AP3M2 AP-3 complex subunit mu-2 in Macaca fascicularis

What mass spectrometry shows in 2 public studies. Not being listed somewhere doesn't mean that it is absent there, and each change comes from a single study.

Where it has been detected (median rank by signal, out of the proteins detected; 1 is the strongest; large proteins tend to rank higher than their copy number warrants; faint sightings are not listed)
cerebral cortex; no. 1400 of 5300 (1 study)
spinal cord; no. 2200 of 5200 (1 study)

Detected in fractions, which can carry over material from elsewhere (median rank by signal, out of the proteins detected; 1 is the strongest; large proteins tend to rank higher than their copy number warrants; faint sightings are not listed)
cerebral cortex, synaptosomes; no. 1600 of 7900 (1 study)